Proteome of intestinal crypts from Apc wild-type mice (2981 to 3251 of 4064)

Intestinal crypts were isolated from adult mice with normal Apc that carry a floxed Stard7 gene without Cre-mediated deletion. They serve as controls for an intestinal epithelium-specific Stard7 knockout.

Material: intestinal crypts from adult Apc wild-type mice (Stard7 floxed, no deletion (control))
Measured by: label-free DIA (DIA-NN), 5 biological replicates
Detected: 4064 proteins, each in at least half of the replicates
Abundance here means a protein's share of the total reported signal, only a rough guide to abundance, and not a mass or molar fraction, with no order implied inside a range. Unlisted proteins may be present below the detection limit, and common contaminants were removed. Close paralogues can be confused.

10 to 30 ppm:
{"Gene name": "2410004B18Rik", "Accession": "D6RCI4"}
{"Gene name": "Aarsd1", "Accession": "Q3THG9"}
{"Gene name": "Abcb8", "Accession": "Q9CXJ4"}
{"Gene name": "Acot13", "Accession": "Q9CQR4"}
{"Gene name": "Acox1", "Accession": "Q9R0H0"}
{"Gene name": "Actr8", "Accession": "Q8R2S9"}
{"Gene name": "Acy1", "Accession": "Q99JW2"}
{"Gene name": "Adprs", "Accession": "Q8CG72"}
{"Gene name": "Adrm1", "Accession": "Q9JKV1"}
{"Gene name": "Akap8", "Accession": "Q9DBR0"}
{"Gene name": "Akt1s1", "Accession": "Q9D1F4"}
{"Gene name": "Amacr", "Accession": "O09174"}
{"Gene name": "Aoc3", "Accession": "O70423"}
{"Gene name": "Ap1ar", "Accession": "A0A0G2JG85"}
{"Gene name": "Ap3d1", "Accession": "O54774"}
{"Gene name": "Aplp2", "Accession": "Q60709"}
{"Gene name": "Apoc3", "Accession": "P33622"}
{"Gene name": "Arap2", "Accession": "Q8BZ05"}
{"Gene name": "Arhgap5", "Accession": "P97393"}
{"Gene name": "Arhgef10l", "Accession": "A2AWP8"}
{"Gene name": "Arhgef28", "Accession": "P97433"}
{"Gene name": "Arid2", "Accession": "E9Q7E2"}
{"Gene name": "Arsb", "Accession": "P50429"}
{"Gene name": "Arvcf", "Accession": "P98203"}
{"Gene name": "Ascc2", "Accession": "Q91WR3"}
{"Gene name": "Ascc3", "Accession": "E9PZJ8"}
{"Gene name": "Asl", "Accession": "Q91YI0"}
{"Gene name": "Aspscr1", "Accession": "Q8VBT9"}
{"Gene name": "Bcar1", "Accession": "Q61140"}
{"Gene name": "Best2", "Accession": "Q8BGM5"}
{"Gene name": "Bloc1s3", "Accession": "Q5U5M8"}
{"Gene name": "Bnip5", "Accession": "Q8CC96"}
{"Gene name": "Borcs6", "Accession": "Q9D6W8"}
{"Gene name": "Brd3/Brd4", "Accession": "Q8K2F0"}
{"Gene name": "C2cd4a", "Accession": "E9Q861"}
{"Gene name": "Capn13", "Accession": "Q3UW68"}
{"Gene name": "Casc3", "Accession": "Q8K3W3"}
{"Gene name": "Ccz1", "Accession": "Q8C1Y8"}
{"Gene name": "Cdc42bpg", "Accession": "Q80UW5"}
{"Gene name": "Cdkn1b", "Accession": "P46414"}
{"Gene name": "Cgnl1", "Accession": "Q6AW69"}
{"Gene name": "Ciapin1", "Accession": "Q8WTY4"}
{"Gene name": "Ciz1", "Accession": "A2AN61"}
{"Gene name": "Clic4", "Accession": "Q9QYB1"}
{"Gene name": "Clic5", "Accession": "Q8BXK9"}
{"Gene name": "Clic6", "Accession": "Q8BHB9"}
{"Gene name": "Cnksr1", "Accession": "A2A9K7"}
{"Gene name": "Cnot9", "Accession": "Q9JKY0"}
{"Gene name": "Cnp", "Accession": "P16330"}
{"Gene name": "Col12a1", "Accession": "Q60847"}
{"Gene name": "Col18a1", "Accession": "P39061"}
{"Gene name": "Commd3", "Accession": "Q63829"}
{"Gene name": "Cox20", "Accession": "Q9D7J4"}
{"Gene name": "Cpsf7", "Accession": "Q8BTV2"}
{"Gene name": "Crat", "Accession": "P47934"}
{"Gene name": "Creld2", "Accession": "Q9CYA0"}
{"Gene name": "Crybg2", "Accession": "A0A2I3BQG2"}
{"Gene name": "Cryl1", "Accession": "Q99KP3"}
{"Gene name": "Csrp2", "Accession": "P97314"}
{"Gene name": "Ctdspl2", "Accession": "Q8BG15"}
{"Gene name": "Dgat1", "Accession": "Q9Z2A7"}
{"Gene name": "Dnajc15", "Accession": "Q78YY6"}
{"Gene name": "Dnajc8", "Accession": "Q6NZB0"}
{"Gene name": "Dnm3", "Accession": "Q8BZ98"}
{"Gene name": "Dnmt1", "Accession": "P13864"}
{"Gene name": "Dr1", "Accession": "Q91WV0"}
{"Gene name": "Drap1", "Accession": "Q9D6N5"}
{"Gene name": "Dync1i2", "Accession": "O88487"}
{"Gene name": "Dync1li1", "Accession": "Q8R1Q8"}
{"Gene name": "Egln1", "Accession": "Q91YE3"}
{"Gene name": "Ehd1", "Accession": "Q9WVK4"}
{"Gene name": "Ehmt1", "Accession": "Q5DW34"}
{"Gene name": "Eif3b", "Accession": "Q8JZQ9"}
{"Gene name": "Eif3f", "Accession": "Q9DCH4"}
{"Gene name": "Eif3h", "Accession": "Q91WK2"}
{"Gene name": "Eif4g2", "Accession": "Q62448"}
{"Gene name": "Elp1", "Accession": "Q7TT37"}
{"Gene name": "Emc1", "Accession": "Q8C7X2"}
{"Gene name": "Ep400", "Accession": "Q8CHI8"}
{"Gene name": "Ephb4", "Accession": "P54761"}
{"Gene name": "Erlin1", "Accession": "Q91X78"}
{"Gene name": "Exosc3", "Accession": "Q7TQK4"}
{"Gene name": "Exosc8", "Accession": "Q9D753"}
{"Gene name": "Fadd", "Accession": "Q61160"}
{"Gene name": "Faf2", "Accession": "Q3TDN2"}
{"Gene name": "Fah", "Accession": "P35505"}
{"Gene name": "Fam114a2", "Accession": "Q8VE88"}
{"Gene name": "Fam20b", "Accession": "Q8VCS3"}
{"Gene name": "Fam50a", "Accession": "Q9WV03"}
{"Gene name": "Far1", "Accession": "Q922J9"}
{"Gene name": "Farp2", "Accession": "Q91VS8"}
{"Gene name": "Fgb", "Accession": "Q8K0E8"}
{"Gene name": "Fgfr1op2", "Accession": "Q9CRA9"}
{"Gene name": "Fhl2", "Accession": "O70433"}
{"Gene name": "G3bp2", "Accession": "P97379"}
{"Gene name": "Gabpb2", "Accession": "P81069"}
{"Gene name": "Gcfc2", "Accession": "Q8BKT3"}
{"Gene name": "Gk", "Accession": "Q64516"}
{"Gene name": "Gmfb", "Accession": "Q9CQI3"}
{"Gene name": "Gnl2", "Accession": "Q99LH1"}
{"Gene name": "Gsta4", "Accession": "P24472"}
{"Gene name": "Gtpbp1", "Accession": "O08582"}
{"Gene name": "Gtpbp3", "Accession": "Q923K4"}
{"Gene name": "Gzmb", "Accession": "P04187"}
{"Gene name": "Hmox2", "Accession": "O70252"}
{"Gene name": "Iars2", "Accession": "Q8BIJ6"}
{"Gene name": "Ido1", "Accession": "P28776"}
{"Gene name": "Ifngr1", "Accession": "P15261"}
{"Gene name": "Igkv9-120", "Accession": "P01639"}
{"Gene name": "Ilkap", "Accession": "Q8R0F6"}
{"Gene name": "Irag2", "Accession": "Q60664"}
{"Gene name": "Itpkc", "Accession": "Q7TS72"}
{"Gene name": "Jmy", "Accession": "Q9QXM1"}
{"Gene name": "Kars1", "Accession": "Q99MN1"}
{"Gene name": "Kdm1a", "Accession": "Q6ZQ88"}
{"Gene name": "Kdm5c", "Accession": "P41230"}
{"Gene name": "Khdc4", "Accession": "Q3TCX3"}
{"Gene name": "Kif1c", "Accession": "O35071"}
{"Gene name": "Kif2c", "Accession": "Q922S8"}
{"Gene name": "Kifc1", "Accession": "Q9QWT9"}
{"Gene name": "Klc2", "Accession": "O88448"}
{"Gene name": "Lama5", "Accession": "Q61001"}
{"Gene name": "Ldhd", "Accession": "Q7TNG8"}
{"Gene name": "Ldlr", "Accession": "P35951"}
{"Gene name": "Leo1", "Accession": "Q5XJE5"}
{"Gene name": "Lgals9", "Accession": "O08573"}
{"Gene name": "Lrrc20", "Accession": "Q8CI70"}
{"Gene name": "Lyn", "Accession": "P25911"}
{"Gene name": "Maco1", "Accession": "Q7TQE6"}
{"Gene name": "Mal2", "Accession": "Q8BI08"}
{"Gene name": "Man1a1", "Accession": "P45700"}
{"Gene name": "Man2a1", "Accession": "P27046"}
{"Gene name": "Mapkapk2", "Accession": "P49138"}
{"Gene name": "Matn2", "Accession": "O08746"}
{"Gene name": "Mdm1", "Accession": "Q9D067"}
{"Gene name": "Micall2", "Accession": "Q3TN34"}
{"Gene name": "Mrm1", "Accession": "Q99J25"}
{"Gene name": "Mrpl49", "Accession": "Q9CQ40"}
{"Gene name": "Mta1/Mta3", "Accession": "Q8K4B0"}
{"Gene name": "Mtrex", "Accession": "Q9CZU3"}
{"Gene name": "Mvb12a", "Accession": "Q78HU3"}
{"Gene name": "Myo1b", "Accession": "P46735"}
{"Gene name": "Nap1l4", "Accession": "Q78ZA7"}
{"Gene name": "Napa", "Accession": "Q9DB05"}
{"Gene name": "Ncoa6", "Accession": "Q9JL19"}
{"Gene name": "Nhsl1", "Accession": "Q8CAF4"}
{"Gene name": "Nkiras2", "Accession": "Q9CR56"}
{"Gene name": "Nln", "Accession": "Q91YP2"}
{"Gene name": "Nol8", "Accession": "Q3UHX0"}
{"Gene name": "Nploc4", "Accession": "P60670"}
{"Gene name": "Nrap", "Accession": "Q80XB4"}
{"Gene name": "Nsa2", "Accession": "Q9CR47"}
{"Gene name": "Nub1", "Accession": "P54729"}
{"Gene name": "Nubpl", "Accession": "Q9CWD8"}
{"Gene name": "Nudt8", "Accession": "Q9CR24"}
{"Gene name": "Nup205", "Accession": "B9EJ54"}
{"Gene name": "Nvl", "Accession": "Q9DBY8"}
{"Gene name": "Nxf1", "Accession": "Q99JX7"}
{"Gene name": "Orc1", "Accession": "Q9Z1N2"}
{"Gene name": "Osbpl9", "Accession": "A2A8Z1"}
{"Gene name": "Osgep", "Accession": "Q8BWU5"}
{"Gene name": "Otud6b", "Accession": "Q8K2H2"}
{"Gene name": "Pard3", "Accession": "Q99NH2"}
{"Gene name": "Parp14", "Accession": "Q2EMV9"}
{"Gene name": "Pde2a", "Accession": "Q922S4"}
{"Gene name": "Pdp1", "Accession": "Q3UV70"}
{"Gene name": "Pes1", "Accession": "Q9EQ61"}
{"Gene name": "Pex39", "Accession": "Q9D727"}
{"Gene name": "Phpt1", "Accession": "Q9DAK9"}
{"Gene name": "Pigs", "Accession": "Q6PD26"}
{"Gene name": "Plekhf1", "Accession": "Q3TB82"}
{"Gene name": "Pnpla6", "Accession": "Q3TRM4"}
{"Gene name": "Pold2", "Accession": "O35654"}
{"Gene name": "Polr2m", "Accession": "Q6P6I6"}
{"Gene name": "Pop4", "Accession": "Q9CR08"}
{"Gene name": "Ppfia2", "Accession": "Q8BSS9"}
{"Gene name": "Pphln1", "Accession": "Q8K2H1"}
{"Gene name": "Ppm1b", "Accession": "P36993"}
{"Gene name": "Ppp1r10", "Accession": "Q80W00"}
{"Gene name": "Ppp1r13b", "Accession": "Q62415"}
{"Gene name": "Ppp1r14b", "Accession": "Q62084"}
{"Gene name": "Ppp1r2", "Accession": "Q9DCL8"}
{"Gene name": "Prdm2", "Accession": "A2A7B5"}
{"Gene name": "Prkg2", "Accession": "Q61410"}
{"Gene name": "Prpf8", "Accession": "Q99PV0"}
{"Gene name": "Psmb2", "Accession": "Q9R1P3"}
{"Gene name": "Ptges2", "Accession": "Q8BWM0"}
{"Gene name": "Puf60", "Accession": "Q3UEB3"}
{"Gene name": "Pum1", "Accession": "Q80U78"}
{"Gene name": "Pus7", "Accession": "Q91VU7"}
{"Gene name": "Pwp1", "Accession": "Q99LL5"}
{"Gene name": "Q9D7E4", "Accession": "Q9D7E4"}
{"Gene name": "QNG1", "Accession": "G3X8U3"}
{"Gene name": "Rab1a", "Accession": "P62821"}
{"Gene name": "Rab1b", "Accession": "Q9D1G1"}
{"Gene name": "Ranbp9", "Accession": "P69566"}
{"Gene name": "Rbm15b", "Accession": "Q6PHZ5"}
{"Gene name": "Rbm26", "Accession": "Q6NZN0"}
{"Gene name": "Rbm33", "Accession": "Q9CXK9"}
{"Gene name": "Rbmx", "Accession": "Q9WV02"}
{"Gene name": "Reps1", "Accession": "O54916"}
{"Gene name": "Rhbdf2", "Accession": "Q80WQ6"}
{"Gene name": "Rhot2", "Accession": "Q8JZN7"}
{"Gene name": "Rnf113a2", "Accession": "Q14B01"}
{"Gene name": "Rnf6", "Accession": "Q9DBU5"}
{"Gene name": "Rpia", "Accession": "P47968"}
{"Gene name": "Rragd/Rragc", "Accession": "Q7TT45"}
{"Gene name": "Rrp12", "Accession": "Q6P5B0"}
{"Gene name": "Rrp8", "Accession": "Q9DB85"}
{"Gene name": "RTRAF", "Accession": "Q9CQE8"}
{"Gene name": "Sap30bp", "Accession": "Q02614"}
{"Gene name": "Sbf2", "Accession": "E9PXF8"}
{"Gene name": "Scyl1", "Accession": "Q9EQC5"}
{"Gene name": "Sec13", "Accession": "Q9D1M0"}
{"Gene name": "Sf3b4", "Accession": "Q8QZY9"}
{"Gene name": "Sil1", "Accession": "Q9EPK6"}
{"Gene name": "Sipa1", "Accession": "P46062"}
{"Gene name": "Slc35e1", "Accession": "Q8CD26"}
{"Gene name": "Slu7", "Accession": "Q8BHJ9"}
{"Gene name": "Smad1", "Accession": "P70340"}
{"Gene name": "Smchd1", "Accession": "Q6P5D8"}
{"Gene name": "Smu1", "Accession": "Q3UKJ7"}
{"Gene name": "Snrpb2", "Accession": "Q9CQI7"}
{"Gene name": "Spint2", "Accession": "Q9WU03"}
{"Gene name": "Srp72", "Accession": "E9Q740"}
{"Gene name": "St14", "Accession": "P56677"}
{"Gene name": "Strip1", "Accession": "Q8C079"}
{"Gene name": "Stx16", "Accession": "Q8BVI5"}
{"Gene name": "Stx5", "Accession": "Q8K1E0"}
{"Gene name": "Syap1", "Accession": "Q9D5V6"}
{"Gene name": "Syk", "Accession": "P48025"}
{"Gene name": "Synj1", "Accession": "Q8CHC4"}
{"Gene name": "Synj2", "Accession": "Q9D2G5"}
{"Gene name": "Tada3", "Accession": "Q8R0L9"}
{"Gene name": "Taf6l", "Accession": "Q8R2K4"}
{"Gene name": "Tap2", "Accession": "P36371"}
{"Gene name": "Tbrg1", "Accession": "Q3UB74"}
{"Gene name": "Tdrd3", "Accession": "Q91W18"}
{"Gene name": "Tdrd7", "Accession": "Q8K1H1"}
{"Gene name": "Thap11", "Accession": "Q9JJD0"}
{"Gene name": "Thbs4", "Accession": "Q9Z1T2"}
{"Gene name": "Thnsl2", "Accession": "Q80W22"}
{"Gene name": "Timm21", "Accession": "Q8CCM6"}
{"Gene name": "Tm9sf2", "Accession": "P58021"}
{"Gene name": "Tmc4", "Accession": "Q7TQ65"}
{"Gene name": "Tmc5", "Accession": "Q32NZ6"}
{"Gene name": "Tmco3", "Accession": "Q8BH01"}
{"Gene name": "Tmlhe", "Accession": "Q91ZE0"}
{"Gene name": "Tnip1", "Accession": "Q9WUU8"}
{"Gene name": "Tp53bp1", "Accession": "P70399"}
{"Gene name": "Trnt1", "Accession": "Q8K1J6"}
{"Gene name": "Tsen2", "Accession": "Q6P7W5"}
{"Gene name": "Tstd3", "Accession": "Q9D0B5"}
{"Gene name": "Ttll12", "Accession": "Q3UDE2"}
{"Gene name": "Tubb6", "Accession": "Q922F4"}
{"Gene name": "Tut7", "Accession": "Q5BLK4"}
{"Gene name": "Ubap2", "Accession": "Q91VX2"}
{"Gene name": "Ubl4a", "Accession": "P21126"}
{"Gene name": "Utp11", "Accession": "Q9CZJ1"}
{"Gene name": "Wdr43", "Accession": "Q6ZQL4"}
{"Gene name": "Wdr46", "Accession": "Q9Z0H1"}
{"Gene name": "Wipf1", "Accession": "Q8K1I7"}
{"Gene name": "Yes1", "Accession": "Q04736"}
{"Gene name": "Ythdf2", "Accession": "Q91YT7"}
{"Gene name": "Zc3hc1", "Accession": "Q80YV2"}
{"Gene name": "Zfr", "Accession": "O88532"}
{"Gene name": "Zgpat", "Accession": "Q8VDM1"}
{"Gene name": "Znf318", "Accession": "Q99PP2"}
{"Gene name": "Znf668", "Accession": "Q8K2R5"}
{"Gene name": "Znf672", "Accession": "Q99LH4"}
{"Gene name": "Znf687", "Accession": "Q9D2D7"}